**GOLIM4 (Golgi integral membrane protein 4) in Chlorocebus sabaeus [A0A0D9RJB0]**

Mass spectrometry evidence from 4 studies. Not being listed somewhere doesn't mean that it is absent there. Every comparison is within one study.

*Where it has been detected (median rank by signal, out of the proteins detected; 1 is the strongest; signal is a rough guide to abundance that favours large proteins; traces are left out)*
COS-7 cells [#1100 of 7900 (1 study)]
Vero E6 cells [#2000 of 5100 (2 studies, 1300 to 2700)]
Vero E6 cells (Chlorocebus sabaeus with Severe acute respiratory syndrome coronavirus 2) [#2200 of 4300 (3 studies, 700 to 2400)]

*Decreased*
Vero E6 African green monkey kidney cells; SARS-CoV-2 infection (24 h) vs mock: 1.5× (n=3)